== Stathmin-2 (STMN2), Homo sapiens ==

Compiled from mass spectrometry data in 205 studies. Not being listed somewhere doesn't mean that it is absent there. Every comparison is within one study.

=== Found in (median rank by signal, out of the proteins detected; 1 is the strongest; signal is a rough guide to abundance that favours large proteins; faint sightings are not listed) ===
SEM cells: no. 45 of 8100 (1 study)
frontal lobe: no. 52 of 3000 (1 study)
brain organoids (Homo sapiens with Oropouche virus): no. 84 of 5200 (1 study)
BLM cells: no. 210 of 7700 (1 study)
stem cell-derived cerebral organoids: no. 190 of 5600 (1 study)
MAST109 cells: no. 260 of 8700 (1 study)
pluripotent stem cell-derived neurons: no. 180 of 4100 (1 study)
MV4-11 cells: no. 240 of 7000 (2 studies, 210 to 270)
KCNR cells: no. 270 of 8700 (1 study)
SK-MEL-147 cells: no. 290 of 8000 (1 study)
iPSC-derived dopaminergic neurons: no. 340 of 8800 (1 study)
SK-MEL-2 cells: no. 340 of 8000 (1 study)
T-REx-293 cells: no. 370 of 8900 (1 study)
hESC-derived organoids: no. 330 of 7200 (1 study)
Mast97 cells: no. 390 of 8700 (1 study)
neuroblastoma cells: no. 260 of 3800 (1 study)
subplate: no. 130 of 830 (1 study)
dorsal subventricular zone: no. 130 of 770 (1 study)
iPSC-derived midbrain dopaminergic neurons: no. 400 of 6800 (2 studies, 150 to 660)
neural progenitor cells: no. 430 of 7300 (3 studies, 79 to 4800)
aortic smooth muscle cells: no. 370 of 5300 (1 study)
striatum: no. 150 of 840 (1 study)
Jurkat cells: no. 410 of 6300 (6 studies, 61 to 1600)
BeWo b30 cells: no. 350 of 4000 (1 study)
NCI-H1975 cells: no. 510 of 7900 (1 study)
SK-N-BE(2) cells: no. 480 of 6600 (2 studies, 120 to 830)
melanoma cells: no. 520 of 7400 (1 study)
cerebellar white matter: no. 180 of 890 (1 study)
dorsolateral prefrontal cortex: no. 340 of 2800 (1 study)
white matter: no. 330 of 2600 (3 studies, 320 to 370)
cortical neurons: no. 310 of 2200 (1 study)
high-grade glioma: no. 450 of 4600 (1 study)
induced pluripotent stem cells: no. 640 of 7800 (6 studies, 490 to 3700)
pancreatic β-like cell spheroids: no. 360 of 2400 (1 study)
occipital cortex: no. 480 of 3800 (1 study)
temporal lobe: no. 480 of 3800 (1 study)
stem cell-derived islets: no. 540 of 4700 (1 study)
spinal cord: no. 230 of 820 (1 study)
medulla oblongata: no. 450 of 2900 (1 study)
COR-L24 cells: no. 780 of 8500 (1 study)
midbrain organoids: no. 460 of 2500 (1 study)
endometrium: no. 600 of 4000 (1 study)
MD55A3 cells: no. 840 of 7700 (1 study)
A431 cells: no. 810 of 6200 (2 studies, 370 to 1300)
choroid plexus organoids: no. 860 of 6300 (1 study)
BE(2)-C cells: no. 800 of 5400 (2 studies, 400 to 1200)
SK-N-SH cells: no. 640 of 3300 (1 study)
Caki-1 cells: no. 550 of 2200 (1 study)
cerebellar cortex: no. 400 of 1100 (2 studies, 270 to 520)
motor cortex: no. 670 of 3000 (1 study)
NCI-H2030 cells: no. 920 of 5600 (2 studies, 880 to 960)
iPSC-derived neurons: no. 1000 of 6800 (4 studies, 33 to 2100)
SK-N-SH cells (Homo sapiens with West Nile virus): no. 710 of 3200 (1 study)
skin tumor: no. 1000 of 6500 (1 study)
frontal cortex: no. 790 of 3900 (4 studies, 390 to 1900)
SK-N-BE(2) cells (Homo sapiens with Human alphaherpesvirus 3): no. 950 of 5600 (1 study)
SK-N-BE(2)-C cells: no. 880 of 4700 (1 study)
NT2-D1 cells: no. 900 of 5000 (1 study)
SH-SY5Y cells: no. 1100 of 7100 (13 studies, middle half 270 to 2100)
22Rv1 cells: no. 950 of 5200 (3 studies, 710 to 2500)
SK-N-SH cells (Homo sapiens with Japanese encephalitis virus): no. 760 of 3200 (1 study)
NCI-H660 cells: no. 1300 of 9500 (1 study)
cortical organoids: no. 950 of 4900 (4 studies, 140 to 3100)
medulloblastoma: no. 1200 of 7700 (2 studies, 270 to 2100)
HFF-1 cells (Homo sapiens with Monkeypox virus): no. 760 of 3000 (1 study)
cerebral cortex: no. 940 of 4600 (6 studies, 280 to 2900)
A549 cells (Homo sapiens with Influenza A virus): no. 1200 of 6800 (2 studies, 490 to 1900)
ascending colon: no. 700 of 2300 (1 study)
VCaP cells: no. 1300 of 7100 (1 study)
skin-derived mast cells: no. 980 of 4100 (1 study)
parietal cortex: no. 960 of 3700 (1 study)
PLB-985 cells: no. 1200 of 5900 (1 study)
spleen: no. 910 of 3200 (1 study)
RPE1 cells: no. 880 of 3000 (2 studies, 820 to 940)
RD cells: no. 1200 of 5100 (1 study)
cerebellum: no. 1000 of 3800 (2 studies, 950 to 1100)
substantia nigra: no. 1200 of 5000 (2 studies, 980 to 1400)
H1299 cells: no. 1500 of 7500 (2 studies, 740 to 2300)
ovary: no. 830 of 2300 (1 study)
cerebral organoids: no. 1300 of 5700 (8 studies, middle half 920 to 2100)
induced neurons: no. 1400 of 5900 (5 studies, 110 to 1900)
PC-3 cells: no. 1600 of 6900 (5 studies, 1200 to 2700)
neurons: no. 1500 of 5800 (1 study)
left atrium: no. 1500 of 5300 (1 study)
MO3.13 cells: no. 770 of 1400 (2 studies, 620 to 920)
synovial fibroblasts: no. 1600 of 6000 (1 study)
prostate cancer cells: no. 1900 of 8400 (2 studies, 1200 to 2500)
pheochromocytoma cells: no. 1300 of 3600 (1 study)
gastric cancer cell lines: no. 1900 of 7500 (1 study)
MelJuSo cells: no. 1800 of 6700 (1 study)
HL-60 cells: no. 1600 of 5500 (2 studies, 1200 to 2000)
786-O cells: no. 890 of 1600 (1 study)
double-positive cells: no. 1700 of 5800 (1 study)
TT cells: no. 2000 of 8100 (1 study)
bone marrow mesenchymal stromal cells: no. 1700 of 5800 (1 study)
blastocyst: no. 1800 of 5800 (1 study)
HSMM-C3 cells: no. 1500 of 4100 (1 study)
right atrium: no. 1700 of 5200 (2 studies, 1500 to 2000)
medulloblastoma tumor: no. 2200 of 8300 (1 study)
brain: no. 1700 of 4700 (5 studies, 350 to 1900)
dermal fibroblasts: no. 1900 of 5800 (4 studies, 1100 to 3700)
monocyte-derived macrophages: no. 1700 of 4400 (2 studies, 1100 to 2300)
HCC1937 cells: no. 1600 of 4100 (1 study)
OCI cells: no. 1400 of 2900 (1 study)
brainstem: no. 1600 of 4000 (1 study)
fibroblasts (Homo sapiens with human cytomegalovirus): no. 2100 of 6600 (1 study)
trigeminal ganglion: no. 1300 of 2300 (1 study)
Purkinje cells: no. 1600 of 3400 (1 study)
293T cells: no. 1500 of 3200 (1 study)
ACH-3P cells: no. 1400 of 2600 (1 study)
temporal cortex: no. 1900 of 4800 (2 studies, 1800 to 2100)
prostate: no. 1400 of 2500 (1 study)
2-cell embryo: no. 2300 of 6100 (1 study)
A549 cells (Homo sapiens with Severe acute respiratory syndrome coronavirus 2): no. 2000 of 4500 (1 study)
iPSC-derived astrocytes: no. 2500 of 6900 (2 studies, 700 to 4200)
EOL-1 cells: no. 2300 of 5900 (1 study)
germinal vesicle oocytes: no. 2300 of 6000 (1 study)
placenta: no. 1600 of 2500 (1 study)
tonsil: no. 1500 of 2200 (1 study)
iPSC-derived neuronal cells: no. 2800 of 7600 (1 study)
differentiated neural progenitor cells: no. 2500 of 5900 (1 study)
kidney organoids: no. 2200 of 4200 (1 study)
RH36 cells: no. 2200 of 4300 (1 study)
NBL-S cells: no. 2100 of 3900 (1 study)
CHME3 cells: no. 2100 of 3800 (1 study)
HSC-6 cells: no. 2000 of 3200 (1 study)
Caco-2 cells (Homo sapiens with Severe acute respiratory syndrome coronavirus 2): no. 2500 of 4900 (1 study)
entorhinal cortex: no. 2600 of 4800 (1 study)
embryoid bodies: no. 3200 of 7200 (1 study)
perirhinal cortex: no. 2600 of 4900 (1 study)
MDA-MB-468 cells: no. 2400 of 4000 (1 study)
prefrontal cortex: no. 3500 of 8500 (1 study)
KYSE-270 cells: no. 3500 of 8300 (1 study)
BT-20 cells: no. 2500 of 4000 (1 study)
liver: no. 2800 of 4800 (2 studies, 2600 to 2900)
thyroid gland: no. 2600 of 4000 (1 study)
pancreatic islets: no. 3000 of 5200 (2 studies, 2300 to 3700)
iPSC-derived neural cells: no. 3800 of 8300 (1 study)
MDA-MB-415 cells: no. 2700 of 4000 (1 study)
HFFF-TERT fibroblasts (Homo sapiens with human cytomegalovirus): no. 3600 of 7300 (1 study)
hippocampus: no. 2800 of 4200 (3 studies, 2300 to 2900)
CA1 region of hippocampus: no. 3200 of 5300 (1 study)
embryonic stem cells: no. 4200 of 9000 (1 study)
LNCaP cells: no. 3900 of 7700 (2 studies, 2900 to 5000)
left ventricle: no. 3200 of 5000 (1 study)
fibroblasts: no. 3700 of 5700 (2 studies, 2800 to 4600)
LPS141 cells: no. 4000 of 6600 (1 study)
foreskin fibroblasts: no. 4400 of 7200 (1 study)
SU.86.86 cells: no. 4700 of 7900 (1 study)
lymphoma cell lines: no. 6100 of 9100 (1 study)

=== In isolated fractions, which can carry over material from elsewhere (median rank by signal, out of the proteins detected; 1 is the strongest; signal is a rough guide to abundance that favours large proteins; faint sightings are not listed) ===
iPSC-derived motor neurons, synaptosomes: no. 58 of 3300 (1 study)
neuroblastoma tumoroids, culture medium: no. 65 of 1200 (1 study)
neuroblastoma xenograft, plasma membrane: no. 230 of 4300 (1 study)
SK-N-BE(2)-C cells, plasma membrane: no. 370 of 4900 (1 study)
induced pluripotent stem cells, culture medium: no. 280 of 1600 (1 study)
blood plasma, extracellular vesicles: no. 210 of 930 (1 study)
IMR-5 cells, plasma membrane: no. 620 of 4500 (1 study)
HEK293 cells, soluble fraction: no. 610 of 4300 (1 study)
KG-1a cells, SMA-resistant membranes: no. 580 of 2700 (1 study)
SH-SY5Y cells, plasma membrane: no. 880 of 4600 (1 study)
Kelly cells, plasma membrane: no. 760 of 3400 (1 study)
NBL-S cells, plasma membrane: no. 940 of 4800 (1 study)
NGP cells, plasma membrane: no. 1500 of 5500 (1 study)

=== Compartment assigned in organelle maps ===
cytoplasm: MRC-5 cells, fibroblasts
cytosol: U2OS cells, HFFF2 cells, HEK293 cells

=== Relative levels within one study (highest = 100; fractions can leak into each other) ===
haematopoietic and lymphoid cancer cell lines 100, autonomic ganglia cancer cell lines 74, bone cancer cell lines 48, pancreas cancer cell lines 31, down to biliary tract cancer cell lines 11
HCC1187 cells 100, HCC70 cells 91, BT-549 cells 89, MCF7 cells 64, down to SK-BR-3 cells 40
HCC1143 cells 100, MDA-MB-157 cells 91, SUM149PT cells 67, T47D cells 60, down to HCC1419 cells 41
HPB-ALL cells 100, ALL-SIL cells 99, DND-41 cells 93, COG-LL-319h cells 83, down to TALL-104 cells 25
COR-L24 cells 100, TT cells 36, KYSE-270 cells 11, SU.86.86 cells 5
K562 cells 100, Jurkat cells 70, BLM cells 69, NCI-H2030 cells 54, down to NCI-H1975 cells 28

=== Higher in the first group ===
22Rv1 prostate cancer cells vs benign RWPE-1 cells, both in MEM — human 22Rv1 prostate cancer cells vs human RWPE-1 benign prostate epithelial cells — 1.5x (n=3)
day 25 vs day 0 of differentiation — human cerebral organoids derived from stem cells — 2.4x (n=4)
day 43 vs day 0 of differentiation — human cerebral organoids derived from stem cells — 2.1x (n=4)
day 70 vs day 0 of differentiation — human cerebral organoids derived from stem cells — 3.7x (n=4)
day 120 vs day 0 of differentiation — human cerebral organoids derived from stem cells — 3.2x (n=4)
cortical organoids (IDMA medium) vs undifferentiated iPSCs — 10-week cortical organoids differentiated from human induced pluripotent stem cells vs human induced pluripotent stem cells (UCLiOO017-A-1 line) — quantified only in IDMA organoid (n=3)
cortical organoids (BrainPhys medium) vs undifferentiated iPSCs — 10-week cortical organoids differentiated from human induced pluripotent stem cells vs human induced pluripotent stem cells (UCLiOO017-A-1 line) — quantified only in BrainPhys organoid (n=3)
14 days of differentiation (PBS) vs undifferentiated — human neural stem cells differentiated in culture for 14 days vs human neural stem cells in culture — 5.4x (n=3)
neoplastic parenchyma vs histologically healthy acinar parenchyma — microdissected parenchymal regions of pancreas from pancreatic ductal adenocarcinoma patients — 4.6x (n=9)
STIL vs FOXJ1-negative epithelium — laser-microdissected epithelial cells from human fallopian tube lesions and high-grade serous carcinoma — 2.2x (n=8)
invasive carcinoma vs FOXJ1-negative epithelium — laser-microdissected epithelial cells from human fallopian tube lesions and high-grade serous carcinoma — 3.3x (n=6)
day 1 vs day 0 of neuronal differentiation — H9 human embryonic stem cells differentiating into induced neurons by NGN2 induction — 1.8x (n=2)
day 2 vs day 0 of neuronal differentiation — H9 human embryonic stem cells differentiating into induced neurons by NGN2 induction — 2.3x (n=2)
day 4 vs day 0 of neuronal differentiation — H9 human embryonic stem cells differentiating into induced neurons by NGN2 induction — 2.7x (n=2)
day 6 vs day 0 of neuronal differentiation — H9 human embryonic stem cells differentiating into induced neurons by NGN2 induction — 3.6x (n=2); this study has 3 more such comparisons
9 days of differentiation vs undifferentiated iPSCs — human iPSC-derived NGN2-induced glial-free excitatory neurons (igNeurons) differentiated from iPSCs — quantified only in Day 9 (n=3)
day 40 neurons vs undifferentiated iPSCs — human iPSC-derived NGN2-induced glial-free excitatory neurons (igNeurons) differentiated from iPSCs — quantified only in Day 40 (n=3)
day 7 of neuronal induction vs undifferentiated iPSCs — human iPSC-derived cells carrying doxycycline-inducible NGN2, cultured feeder-free — 4x (n=3)
day 14 of neuronal induction vs undifferentiated iPSCs — human iPSC-derived cells carrying doxycycline-inducible NGN2, cultured feeder-free — 3.1x (n=3)
day 5 vs day 0 of doxycycline-induced NGN3 differentiation — human NGN3-inducible iPSC-derived neurons (NGN3m line) differentiated in culture — quantified only in Day 5 (n=3)
day 4 of differentiation vs day 0 iPSCs — human Ff-I01 iPSCs differentiated into hepatocyte-like cells in 2D culture — 1.5x (n=2)
ATP6V1E1 knockdown vs non-targeting control — lysosomes isolated by Lyso-IP from human K562 CRISPRi cells (total lysosomal extract) — 2.1x (n=3)
aortic valve stenosis vs mitral valve regurgitation — left ventricular myocardial tissue of human adults — 2.5x (n=17)
large cell neuroendocrine carcinoma vs adenocarcinoma — early-stage non-small cell lung cancer tumours — 3.1x (n=10)
differentiation time point 10 vs time point 1 — human iPSC-derived patterned motor neurons — 18x (n=2)
compound T (48 h) vs DMSO — human NCI-H660 cells — 1.7x (n=3)
STAU1 knockdown vs control — human RD embryonal rhabdomyosarcoma cells — 1.6x (n=3)
differentiated vs undifferentiated, wild type — human SH-SY5Y neuroblastoma cells — 1.6x (n=3)
MPP8 knockout vs non-targeting control — human SK-N-BE2 neuroblastoma cells expressing Cas9 — 1.6x (n=3)
4 days vs 0 min of differentiation — human pluripotent stem cells differentiating into cerebral organoids — 1.5x (n=4)
8 days vs 0 min of differentiation — human pluripotent stem cells differentiating into cerebral organoids — 1.7x (n=4)

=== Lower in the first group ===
Plasmax vs DMEM culture medium — human CRL-1620 brain cancer cells — 4.5x (n=3)
Plasmax vs EMEM culture medium — human CRL-1620 brain cancer cells — 7.1x (n=3)
conversion into adipocyte-like cells vs non-converted fibroblasts — normal human dermal fibroblasts cultured in vitro — 5x (n=6)
WEHI-092 (10 µM, 6 h) vs DMSO — human DLD-1 colorectal cancer cells — 1.7x (n=5)
Alzheimer's disease (Braak 4-6) vs non-demented controls (Braak 0-3) — frontal cortex tissue homogenates from human donors — 1.7x (n=30)
MG132 vs DMSO in complete medium — human HEK293T cells — 1.7x (n=4)
MG132 vs DMSO in cysteine-free medium — human HEK293T cells — 1.9x (n=4)
MG132 (from 2 h after infection) vs no MG132, in vaccinia virus infection at 12 h — human HFFF-TERT fibroblasts — 1.7x (n=3)
narciclasine (24 h) vs DMSO — human HMC3 microglial cells — 1.7x (n=3)
replicative senescent vs proliferative — total lysate of human IMR90 lung fibroblasts — 2x (n=4)
Inflachromene (5 days) vs untreated — proliferative early-passage human IMR90 lung fibroblasts — 4.3x (n=3)
serum starvation (0.01% FBS, 1 day) vs complete medium — proliferative early-passage human IMR90 lung fibroblasts — 2.4x (n=3)
ATG12 knockout vs wild type — day-12 induced neurons derived from human H9 embryonic stem cells — 1.5x (n=3)
iPSC 201B7 vs parental dermal fibroblasts — human induced pluripotent stem cells 201B7 vs human dermal fibroblasts HDF1388 in culture — quantified only in Fibroblasts (n=3)
HSV-1 (MOI 0.1, 5 days) vs mock infection — human iPSC-derived (KOLF2.1J) neurons differentiated for 21 days — 2.1x (n=3)
HSV-1 (MOI 1, 5 days) vs mock infection — human iPSC-derived (KOLF2.1J) neurons differentiated for 21 days — 3.4x (n=3)
HSV-1 (MOI 5, 5 days) vs mock infection — human iPSC-derived (KOLF2.1J) neurons differentiated for 21 days — 2.2x (n=3)
day 7 of differentiation vs day 0 iPSCs — human Ff-I01 iPSCs differentiated into hepatocyte-like cells in 2D culture — 1.9x (n=3)
day 11 of differentiation vs day 0 iPSCs — human Ff-I01 iPSCs differentiated into hepatocyte-like cells in 2D culture — 1.6x (n=3)
day 13 of differentiation vs day 0 iPSCs — human Ff-I01 iPSCs differentiated into hepatocyte-like cells in 2D culture — 2.9x (n=3)
day 17 of differentiation vs day 0 iPSCs — human Ff-I01 iPSCs differentiated into hepatocyte-like cells in 2D culture — 12x (n=2)
day 21 of differentiation vs day 0 iPSCs — human Ff-I01 iPSCs differentiated into hepatocyte-like cells in 2D culture — 15x (n=3)
LNCaP prostate cancer cells vs benign RWPE-1 cells, both in MEM — human LNCaP prostate cancer cells vs human RWPE-1 benign prostate epithelial cells — 2.5x (n=3)
long-term estrogen-deprived (LTED) vs parental, both serum-starved and unstimulated — human MCF7 breast cancer cells — quantified only in parental 0 min (n=3)
doxycycline-induced EWSR1-FLI1 knockdown vs untreated — human MHH-ES-1 Ewing sarcoma cells with doxycycline-inducible EWSR1-FLI1 shRNA — 2x (n=3)
ALKAL2 with lorlatinib vs ALKAL2 alone, 24 h — human NB1 neuroblastoma cells — 1.3x (n=2)
ONECUT2 induction with doxycycline vs uninduced — human NCI-H510 small cell lung cancer cells with doxycycline-inducible ONECUT2 — 1.7x (n=4)
sotorasib (5 days) vs DMSO — human pancreatic ductal adenocarcinoma cells — 1.5x (n=3)
day 59 duct-like organoids vs day 13 pancreatic progenitors — pancreatic cells differentiated in vitro from human embryonic stem cell line HUES8 — 2.7x (n=3)
doxycycline-induced EWSR1-FLI1 knockdown vs untreated — human RD-ES Ewing sarcoma cells with doxycycline-inducible EWSR1-FLI1 shRNA — 1.5x (n=3)
heterozygous USP7 knockout vs wild type, undifferentiated — human SH-SY5Y neuroblastoma cells — 2.1x (n=3)
retinoic acid in 10% FBS for 6 days vs undifferentiated — human SH-SY5Y neuroblastoma cells — 1.9x (n=3)
retinoic acid then retinoic acid plus TPA in 10% FBS for 6 days vs undifferentiated — human SH-SY5Y neuroblastoma cells — 1.7x (n=3)
retinoic acid in 3% FBS for 6 days vs undifferentiated — human SH-SY5Y neuroblastoma cells — 2x (n=3)
differentiation for 10 days vs undifferentiated, wild type — human SH-SY5Y neuroblastoma cells — 2.7x (n=3)
Sertoli cell only syndrome vs obstructive azoospermia with normal spermatogenesis — formalin-fixed paraffin-embedded testis biopsies from men with azoospermia — 1.7x (n=9)
1 mM glyoxal (48 h) vs untreated — primary human umbilical vein endothelial cells (HUVEC) — 1.6x (n=4)

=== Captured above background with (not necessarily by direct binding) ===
ATP5A pull-down vs mitochondrial-targeted control, empty vector, DMSO — streptavidin pull-downs of mitochondrial fractions from human cultured cells expressing TurboID (BF) fusions — 2.5x (n=3)
UltraID-MALT1 wild type vs UltraID-P2A-MALT1 control — streptavidin pull-downs of biotin-labelled proteins from MALT1-knockout Jurkat cells reconstituted with UltraID constructs — quantified only in UltraID-MALT1 wt (n=3)
HA-NPHP4 wild-type pull-down vs HA-GFP alone — anti-HA pull-downs from human SK-N-BE2 neuroblastoma cells expressing HA-tagged proteins — 2.6x (n=4)
HA-NPHP4 S862N pull-down vs HA-GFP alone — anti-HA pull-downs from human SK-N-BE2 neuroblastoma cells expressing HA-tagged proteins — 2.4x (n=4)

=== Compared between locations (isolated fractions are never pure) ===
nucleus vs cytosol, resting cells — Homo sapiens CD4+ T cells — 4.7x lower (n=3)
membrane/organelle fraction vs cytosol, resting cells — Homo sapiens CD4+ T cells — 3.8x lower (n=3)
cultured fibroblasts vs cultured keratinocytes — Homo sapiens — 3x lower (n=5)
foreskin fibroblasts vs H9 embryonic stem cells — Homo sapiens — 1.4x lower (n=3)
hSYN1::dTomato+ neurons vs SOX2::EGFP+ progenitors at day 40 — Homo sapiens — 4.7x higher (n=3)
hSYN1::dTomato+ neurons vs SOX2::EGFP+ progenitors at day 60 — Homo sapiens — 2.9x higher (n=3)
hSYN1::dTomato+ neurons vs SOX2::EGFP+ progenitors at day 90 — Homo sapiens — 3.7x higher (n=3)
hSYN1::dTomato+ neurons vs SOX2::EGFP+ progenitors at day 120 — Homo sapiens — 2.6x higher (n=3)
PC3 vs 22RV1 cells, both vehicle controls in full medium — Homo sapiens — 4x lower (n=2)
white matter vs cortex in control brain — laser-microdissected formalin-fixed post-mortem human brain tissue — 2.1x higher (n=3)

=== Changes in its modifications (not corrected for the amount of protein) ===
S62 phosphorylation (Q93045): vincristine vs untreated — human BE(2)-C MYCN-amplified neuroblastoma cells — 3.8x higher (n=3)